Title: Effect of adding Akkermansia muciniphila on the fecal proteome of gnotobiotic control mice (1 to 108 of 435)

Germ-free mice without an intestinal Hsp60 deletion were colonized with Bacteroides caecimuris alone or with Bacteroides caecimuris plus Akkermansia muciniphila. Their fecal proteomes were compared. Akkermansia is a mucin-degrading gut bacterium.

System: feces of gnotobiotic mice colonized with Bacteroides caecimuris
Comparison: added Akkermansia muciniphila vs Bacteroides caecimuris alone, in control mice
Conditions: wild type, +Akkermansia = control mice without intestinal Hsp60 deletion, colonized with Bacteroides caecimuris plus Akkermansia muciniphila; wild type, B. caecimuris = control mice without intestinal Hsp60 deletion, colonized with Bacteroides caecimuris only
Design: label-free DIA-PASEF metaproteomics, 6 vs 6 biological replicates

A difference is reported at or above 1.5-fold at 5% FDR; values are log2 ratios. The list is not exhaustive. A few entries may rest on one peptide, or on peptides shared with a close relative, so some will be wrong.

Of 3681 proteins tested, 434 were higher and 1 lower in “wild type, +Akkermansia” than in “wild type, B. caecimuris”.

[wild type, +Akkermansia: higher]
{"Gene or accession": "Amuc_1417", "Accession": "B2UKW7", "Description": "Glyceraldehyde-3-phosphate dehydrogenase", "Organism": "Akkermansia muciniphila", "Log2 ratio": "+8.9"}
{"Gene or accession": "pgk", "Accession": "B2UKW8", "Description": "Phosphoglycerate kinase", "Organism": "Akkermansia muciniphila", "Log2 ratio": "+4.1"}
{"Gene or accession": "Amuc_1321", "Accession": "B2UKM2", "Description": "Alkyl hydroperoxide reductase/ Thiol specific antioxidant/ Mal allergen", "Organism": "Akkermansia muciniphila", "Log2 ratio": "+3.9"}
{"Gene or accession": "Amuc_0487", "Accession": "B2UNV5", "Description": "FeS assembly ATPase SufC", "Organism": "Akkermansia muciniphila", "Log2 ratio": "+3.3"}
{"Gene or accession": "Amuc_2014", "Accession": "B2UP53", "Description": "Cysteine synthase", "Organism": "Akkermansia muciniphila", "Log2 ratio": "+3.0"}
{"Gene or accession": "P01631", "Accession": "P01631", "Description": "Ig kappa chain V-II region 26-10", "Organism": "Mus musculus", "Log2 ratio": "+2.9"}
{"Gene or accession": "clpB", "Accession": "B2UQD4", "Description": "Chaperone protein ClpB", "Organism": "Akkermansia muciniphila", "Log2 ratio": "+2.6"}

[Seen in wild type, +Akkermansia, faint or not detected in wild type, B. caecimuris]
{"Symbol": "Amuc_2072", "Accession": "B2UPB0", "Name": "Rubrerythrin", "Replicates detected": "6/6"}
{"Symbol": "Amuc_1684", "Accession": "B2UM58", "Name": "TonB-dependent receptor", "Replicates detected": "6/6"}
{"Symbol": "Amuc_1946", "Accession": "B2UNP3", "Name": "Dihydrodipicolinate synthetase", "Replicates detected": "6/6"}
{"Symbol": "pckG", "Accession": "B2URF0", "Name": "Phosphoenolpyruvate carboxykinase [GTP]", "Replicates detected": "6/6"}
{"Symbol": "Amuc_1592", "Accession": "B2ULM5", "Name": "Superoxide dismutase", "Replicates detected": "6/6"}
{"Symbol": "Amuc_1722", "Accession": "B2UMI4", "Name": "Outer membrane autotransporter barrel domain protein", "Replicates detected": "6/6"}
{"Symbol": "Amuc_1310", "Accession": "B2URP9", "Name": "17 kDa surface antigen", "Replicates detected": "6/6"}
{"Symbol": "Amuc_2013", "Accession": "B2UP52", "Name": "O-acetylhomoserine/O-acetylserine sulfhydrylase", "Replicates detected": "6/6"}
{"Symbol": "Amuc_0468", "Accession": "B2UNT6", "Name": "Transcriptional regulator, DeoR family", "Replicates detected": "6/6"}
{"Symbol": "Amuc_0948", "Accession": "B2UQP5", "Name": "N-acetylglucosamine-6-phosphate deacetylase", "Replicates detected": "6/6"}
{"Symbol": "Amuc_0581", "Accession": "B2UPE1", "Name": "Meso-diaminopimelate D-dehydrogenase", "Replicates detected": "6/6"}
{"Symbol": "Amuc_1098", "Accession": "B2UR39", "Name": "Type II and III secretion system protein", "Replicates detected": "6/6"}
{"Symbol": "rpsC", "Accession": "B2UMT3", "Name": "Small ribosomal subunit protein uS3", "Replicates detected": "6/6"}
{"Symbol": "Amuc_1922", "Accession": "B2UNL9", "Name": "Putative ferredoxin", "Replicates detected": "6/6"}
{"Symbol": "mdh", "Accession": "B2UKY5", "Name": "Malate dehydrogenase", "Replicates detected": "6/6"}
{"Symbol": "Amuc_1902", "Accession": "B2UNK0", "Name": "NIF system FeS cluster assembly NifU N-terminal domain-containing protein", "Replicates detected": "6/6"}
{"Symbol": "rplS", "Accession": "B2UM93", "Name": "Large ribosomal subunit protein bL19", "Replicates detected": "6/6"}
{"Symbol": "Amuc_1230", "Accession": "B2URH0", "Name": "Uncharacterized protein", "Replicates detected": "6/6"}
{"Symbol": "Amuc_0984", "Accession": "B2UQS8", "Name": "4Fe-4S ferredoxin iron-sulfur binding domain protein", "Replicates detected": "6/6"}
{"Symbol": "Amuc_0281", "Accession": "B2UMR7", "Name": "Histone family protein DNA-binding protein", "Replicates detected": "6/6"}
{"Symbol": "rplR", "Accession": "B2UQM6", "Name": "Large ribosomal subunit protein uL18", "Replicates detected": "6/6"}
{"Symbol": "Amuc_1642", "Accession": "B2UM18", "Name": "Enoyl-[acyl-carrier-protein] reductase [NADH]", "Replicates detected": "6/6"}
{"Symbol": "Amuc_0985", "Accession": "B2UQS9", "Name": "succinate dehydrogenase", "Replicates detected": "6/6"}
{"Symbol": "Amuc_1689", "Accession": "B2UM63", "Name": "Dihydrolipoyl dehydrogenase", "Replicates detected": "6/6"}
{"Symbol": "Amuc_2051", "Accession": "B2UP90", "Name": "Glutamate dehydrogenase", "Replicates detected": "6/6"}
{"Symbol": "rplY", "Accession": "B2UL21", "Name": "Large ribosomal subunit protein bL25", "Replicates detected": "5/6"}
{"Symbol": "Amuc_2070", "Accession": "B2UPA8", "Name": "Catalase", "Replicates detected": "6/6"}
{"Symbol": "Amuc_0576", "Accession": "B2UPD6", "Name": "Peptidase M16 domain protein", "Replicates detected": "6/6"}
{"Symbol": "Amuc_1903", "Accession": "B2UNK1", "Name": "GGGtGRT protein", "Replicates detected": "6/6"}
{"Symbol": "Amuc_0247", "Accession": "B2UME1", "Name": "30S ribosomal protein S1", "Replicates detected": "6/6"}
{"Symbol": "Amuc_0372", "Accession": "B2UN99", "Name": "Glutamate decarboxylase", "Replicates detected": "6/6"}
{"Symbol": "nagB", "Accession": "B2UN29", "Name": "Glucosamine-6-phosphate deaminase", "Replicates detected": "6/6"}
{"Symbol": "Amuc_0017", "Accession": "B2UL75", "Name": "Glycosyl hydrolase family 109 protein 1", "Replicates detected": "6/6"}
{"Symbol": "gmd", "Accession": "B2URI9", "Name": "GDP-mannose 4,6-dehydratase", "Replicates detected": "6/6"}
{"Symbol": "fucI", "Accession": "B2UN39", "Name": "L-fucose isomerase", "Replicates detected": "6/6"}
{"Symbol": "Amuc_0824", "Accession": "B2UQC2", "Name": "beta-galactosidase", "Replicates detected": "6/6"}
{"Symbol": "Amuc_1102", "Accession": "B2UR43", "Name": "Uncharacterized protein", "Replicates detected": "6/6"}
{"Symbol": "Amuc_0999", "Accession": "B2UQU2", "Name": "Ribosome hibernation promoting factor", "Replicates detected": "6/6"}
{"Symbol": "rpsB", "Accession": "B2UPX6", "Name": "Small ribosomal subunit protein uS2", "Replicates detected": "6/6"}
{"Symbol": "Amuc_1409", "Accession": "B2UKV9", "Name": "Uncharacterized protein", "Replicates detected": "6/6"}
{"Symbol": "rpsD", "Accession": "B2UNG3", "Name": "Small ribosomal subunit protein uS4", "Replicates detected": "6/6"}
{"Symbol": "rpsI", "Accession": "B2URH5", "Name": "Small ribosomal subunit protein uS9", "Replicates detected": "6/6"}
{"Symbol": "Amuc_2116", "Accession": "B2UPP7", "Name": "Alcohol dehydrogenase zinc-binding domain protein", "Replicates detected": "6/6"}
{"Symbol": "Amuc_0544", "Accession": "B2UP12", "Name": "Tetratricopeptide TPR_2 repeat protein", "Replicates detected": "6/6"}
{"Symbol": "acpP", "Accession": "B2UQS2", "Name": "Acyl carrier protein", "Replicates detected": "6/6"}
{"Symbol": "dapA", "Accession": "B2UMF2", "Name": "4-hydroxy-tetrahydrodipicolinate synthase", "Replicates detected": "6/6"}
{"Symbol": "rpsG", "Accession": "B2UMU3", "Name": "Small ribosomal subunit protein uS7", "Replicates detected": "6/6"}
{"Symbol": "rpsE", "Accession": "B2UQM7", "Name": "Small ribosomal subunit protein uS5", "Replicates detected": "6/6"}
{"Symbol": "Amuc_0867", "Accession": "B2UQG5", "Name": "Peptidase M42 family protein", "Replicates detected": "6/6"}
{"Symbol": "Amuc_1974", "Accession": "B2UNS1", "Name": "Pyruvate, phosphate dikinase", "Replicates detected": "6/6"}
{"Symbol": "Amuc_0590", "Accession": "B2UPF0", "Name": "ROK family protein", "Replicates detected": "6/6"}
{"Symbol": "rpsJ", "Accession": "B2UMU1", "Name": "Small ribosomal subunit protein uS10", "Replicates detected": "6/6"}
{"Symbol": "Amuc_1229", "Accession": "B2URG9", "Name": "Uncharacterized protein", "Replicates detected": "6/6"}
{"Symbol": "rplB", "Accession": "B2UMT7", "Name": "Large ribosomal subunit protein uL2", "Replicates detected": "6/6"}
{"Symbol": "rpsT", "Accession": "B2UM23", "Name": "Small ribosomal subunit protein bS20", "Replicates detected": "6/6"}
{"Symbol": "ilvE", "Accession": "B2UQ25", "Name": "Branched-chain-amino-acid aminotransferase", "Replicates detected": "6/6"}
{"Symbol": "Amuc_0721", "Accession": "B2UQ23", "Name": "Fructose-bisphosphate aldolase", "Replicates detected": "6/6"}
{"Symbol": "Amuc_1114", "Accession": "B2UR55", "Name": "Outer membrane autotransporter barrel domain protein", "Replicates detected": "6/6"}
{"Symbol": "Amuc_1743", "Accession": "B2UMK5", "Name": "Uncharacterized protein", "Replicates detected": "6/6"}
{"Symbol": "groES", "Accession": "B2UKV7", "Name": "Co-chaperonin GroES", "Replicates detected": "5/6"}
{"Symbol": "Amuc_0030", "Accession": "B2UL88", "Name": "Aminoglycoside phosphotransferase domain-containing protein", "Replicates detected": "6/6"}
{"Symbol": "rplM", "Accession": "B2URH4", "Name": "Large ribosomal subunit protein uL13", "Replicates detected": "6/6"}
{"Symbol": "sucD", "Accession": "B2UMH4", "Name": "Succinate--CoA ligase [ADP-forming] subunit alpha", "Replicates detected": "6/6"}
{"Symbol": "rplL", "Accession": "B2UQY3", "Name": "Large ribosomal subunit protein bL12", "Replicates detected": "6/6"}
{"Symbol": "rpmA", "Accession": "B2UNV3", "Name": "Large ribosomal subunit protein bL27", "Replicates detected": "6/6"}
{"Symbol": "Amuc_0172", "Accession": "B2ULX2", "Name": "Verru_Chthon cassette protein A", "Replicates detected": "6/6"}
{"Symbol": "Amuc_1911", "Accession": "B2UNK9", "Name": "Iron-containing alcohol dehydrogenase", "Replicates detected": "6/6"}
{"Symbol": "rplJ", "Accession": "B2UQY4", "Name": "Large ribosomal subunit protein uL10", "Replicates detected": "6/6"}
{"Symbol": "Amuc_0394", "Accession": "B2UNC1", "Name": "Prepilin-type N-terminal cleavage/methylation domain-containing protein", "Replicates detected": "6/6"}
{"Symbol": "Amuc_0356", "Accession": "B2UMY9", "Name": "Lipoprotein", "Replicates detected": "5/6"}
{"Symbol": "rpsM", "Accession": "B2UNG5", "Name": "Small ribosomal subunit protein uS13", "Replicates detected": "6/6"}
{"Symbol": "Amuc_0031", "Accession": "B2UL89", "Name": "Nucleotidyl transferase domain-containing protein", "Replicates detected": "6/6"}
{"Symbol": "Amuc_1863", "Accession": "B2UN66", "Name": "Single-stranded DNA-binding protein", "Replicates detected": "6/6"}
{"Symbol": "Amuc_0201", "Accession": "B2UM96", "Name": "Carboxyl transferase", "Replicates detected": "6/6"}
{"Symbol": "rplC", "Accession": "B2UMU0", "Name": "Large ribosomal subunit protein uL3", "Replicates detected": "6/6"}
{"Symbol": "Amuc_1537", "Accession": "B2ULH1", "Name": "Outer membrane autotransporter barrel domain protein", "Replicates detected": "6/6"}
{"Symbol": "rpsQ", "Accession": "B2UMT0", "Name": "Small ribosomal subunit protein uS17", "Replicates detected": "6/6"}
{"Symbol": "Amuc_1589", "Accession": "B2ULM2", "Name": "Aminotransferase", "Replicates detected": "6/6"}
{"Symbol": "Amuc_0360", "Accession": "B2UMZ3", "Name": "Lipoprotein", "Replicates detected": "6/6"}
{"Symbol": "Amuc_0946", "Accession": "B2UQP3", "Name": "DJ-1 family protein", "Replicates detected": "6/6"}
{"Symbol": "purH", "Accession": "B2URE6", "Name": "Bifunctional purine biosynthesis protein PurH", "Replicates detected": "6/6"}
{"Symbol": "sucC", "Accession": "B2UMH5", "Name": "Succinate--CoA ligase [ADP-forming] subunit beta", "Replicates detected": "6/6"}
{"Symbol": "Amuc_1213", "Accession": "B2URF3", "Name": "Uncharacterized protein", "Replicates detected": "5/6"}
{"Symbol": "Amuc_0290", "Accession": "B2UMS6", "Name": "Glycoside hydrolase family 2 sugar binding", "Replicates detected": "6/6"}
{"Symbol": "rplT", "Accession": "B2ULJ1", "Name": "Large ribosomal subunit protein bL20", "Replicates detected": "6/6"}
{"Symbol": "Amuc_0970", "Accession": "B2UQR7", "Name": "SSS sodium solute transporter superfamily", "Replicates detected": "6/6"}
{"Symbol": "rplQ", "Accession": "B2UL54", "Name": "Large ribosomal subunit protein bL17", "Replicates detected": "6/6"}
{"Symbol": "purA", "Accession": "B2UPQ6", "Name": "Adenylosuccinate synthetase", "Replicates detected": "5/6"}
{"Symbol": "argG", "Accession": "B2UP27", "Name": "Argininosuccinate synthase", "Replicates detected": "6/6"}
{"Symbol": "rplD", "Accession": "B2UMT9", "Name": "Large ribosomal subunit protein uL4", "Replicates detected": "6/6"}
{"Symbol": "Amuc_1283", "Accession": "B2URM3", "Name": "Outer membrane autotransporter barrel domain protein", "Replicates detected": "6/6"}
{"Symbol": "Amuc_1723", "Accession": "B2UMI5", "Name": "Outer membrane autotransporter barrel domain protein", "Replicates detected": "6/6"}
{"Symbol": "Amuc_1101", "Accession": "B2UR42", "Name": "Cell division protein FtsA", "Replicates detected": "6/6"}
{"Symbol": "fusA", "Accession": "B2UMU2", "Name": "Elongation factor G", "Replicates detected": "6/6"}
{"Symbol": "rplU", "Accession": "B2UNV2", "Name": "Large ribosomal subunit protein bL21", "Replicates detected": "6/6"}
{"Symbol": "Amuc_1317", "Accession": "B2URQ6", "Name": "Polymer-forming cytoskeletal protein", "Replicates detected": "6/6"}
{"Symbol": "Amuc_0096", "Accession": "B2ULP7", "Name": "Transcriptional regulator, TraR/DksA family", "Replicates detected": "6/6"}
{"Symbol": "rpoB", "Accession": "B2UQY2", "Name": "DNA-directed RNA polymerase subunit beta", "Replicates detected": "6/6"}
{"Symbol": "rpmB", "Accession": "B2URC9", "Name": "Large ribosomal subunit protein bL28", "Replicates detected": "6/6"}
{"Symbol": "Amuc_1705", "Accession": "B2UMG7", "Name": "Endoribonuclease L-PSP", "Replicates detected": "6/6"}

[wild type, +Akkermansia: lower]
{"Gene": "A4V03_18215", "Protein id": "A0A1C7H3R0", "Protein name": "RagB/SusD family nutrient uptake outer membrane protein", "Log2 ratio": -1.9}

Nearly all increases are Akkermansia proteins, including glycolytic enzymes, antioxidant proteins and outer membrane proteins, which simply reflects the bacterium's presence. Small apparent amounts of these proteins in mice without Akkermansia are likely spurious matches, so very large folds should not be read literally. A host immunoglobulin kappa variable region also rises, consistent with an antibody response to the new colonizer.